Metabolites identified in Burkholderia ambifaria H14274 cultures grown in LB medium

Burkholderia ambifaria belongs to the Burkholderia cepacia complex, a group of related species that infect people with cystic fibrosis or weakened immunity. This strain was grown in LB broth, some cultures with the antibiotic trimethoprim, which blocks bacterial dihydrofolate reductase. Compounds were named by matching fragment spectra from LC-MS/MS against reference libraries, and all conditions are pooled.

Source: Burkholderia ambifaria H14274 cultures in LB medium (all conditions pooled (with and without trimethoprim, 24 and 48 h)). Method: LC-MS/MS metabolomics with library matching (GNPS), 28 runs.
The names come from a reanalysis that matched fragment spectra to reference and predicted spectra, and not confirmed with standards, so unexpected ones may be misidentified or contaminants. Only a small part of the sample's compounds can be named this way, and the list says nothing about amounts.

Name	Runs identified in
2-(2-Heptenyl)-3-methyl-4-quinolinol	28/28
HHQ	26/28
2-(Hept-2-en-1-yl)quinolin-4(1H)-one	19/28
Cyclo(Trp-Pro)	13/28
2-Nonylquinolin-4(1H)-one	7/28
3-Hydroxy-C10-homoserine lactone	4/28
Lys-C8:0	2/28
Phe-C10:0	2/28

Several 2-alkyl-4-quinolones stand out, including HHQ, 2-nonyl-4-quinolone and a 3-methylated heptenyl quinolinol; the methylated forms are made by the hmq gene cluster of B. ambifaria and a few related species. The quorum-sensing signal 3-hydroxy-C10-homoserine lactone was found only occasionally. The cyclic dipeptide cyclo(Trp-Pro) may partly derive from the peptide-rich medium.